**Pseudomonas aeruginosa PA2751, YihY/virulence factor BrkB family protein**

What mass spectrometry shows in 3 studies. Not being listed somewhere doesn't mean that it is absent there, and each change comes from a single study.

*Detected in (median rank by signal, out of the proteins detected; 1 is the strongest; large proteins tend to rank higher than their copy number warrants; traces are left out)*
cultured cells [#2600 of 4100 (1 study)]

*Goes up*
Pseudomonas aeruginosa clinical isolate LESB58 grown in cation-adjusted Mueller-Hinton broth; carbenicillin (4 h) vs untreated 4 h control: 5.4-fold (n=4)

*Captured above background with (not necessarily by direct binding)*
streptavidin enrichments of D3 probe-labelled proteins from Pseudomonas aeruginosa PAO1 cells; 100 µM D3 probe enrichment vs DMSO: 2.1-fold (n=4)